A0A6B0US26 (Putative microplusin) in Ixodes ricinus

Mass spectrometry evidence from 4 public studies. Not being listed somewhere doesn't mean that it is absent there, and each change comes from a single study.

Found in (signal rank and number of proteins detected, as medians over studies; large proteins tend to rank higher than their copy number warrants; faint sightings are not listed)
• midgut | no. 53 of 430 (3 studies, 52 to 57)
• hemocytes | no. 41 of 220 (1 study)

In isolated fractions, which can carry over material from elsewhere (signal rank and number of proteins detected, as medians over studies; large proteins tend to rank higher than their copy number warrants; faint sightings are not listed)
• hemolymph plasma, blood plasma | no. 33 of 310 (1 study)

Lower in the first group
• midgut of Ixodes ricinus nymphs | two days of feeding vs unfed | 4× (n=3)
• midgut of Ixodes ricinus nymphs | fully fed vs unfed | quantified only in unfed (n=3)